Caenorhabditis elegans asah-1 Acid ceramidase [O45686]

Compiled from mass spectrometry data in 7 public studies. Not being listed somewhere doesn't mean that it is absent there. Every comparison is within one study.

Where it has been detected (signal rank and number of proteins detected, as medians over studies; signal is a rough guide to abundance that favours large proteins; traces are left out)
intestine: rank 1100 of 1800 (1 study)
young adult: rank 1900 of 4900 (1 study)
whole body: rank 2600 of 5700 (2 studies, 2200 to 3000)
whole animal: rank 2700 of 4300 (1 study)
whole organism: rank 3400 of 5300 (1 study)

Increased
whole adult C. elegans worms | daf-2(e1370) vs wild type, both at day 15 of adulthood | quantified only in daf-2 day 15 (n=4)